# Oryza sativa Lipoxygenase (LOC_Os12g37260)

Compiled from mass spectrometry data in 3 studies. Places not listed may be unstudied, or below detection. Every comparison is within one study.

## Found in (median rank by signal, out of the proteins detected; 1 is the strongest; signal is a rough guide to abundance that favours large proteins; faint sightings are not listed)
* leaf (Oryza sativa with Schizotetranychus oryzae)	no. 130 of 510 (1 study)
* leaf (Oryza sativa with Magnaporthe oryzae)	no. 860 of 2300 (1 study)
* shoot	no. 1600 of 4300 (1 study)
* shoot (Oryza sativa with Rhizoctonia solani)	no. 1700 of 4300 (1 study)

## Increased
* Schizotetranychus oryzae infestation vs control [leaves of greenhouse-grown Oryza sativa cv. Nipponbare plants]: 24× (n=3)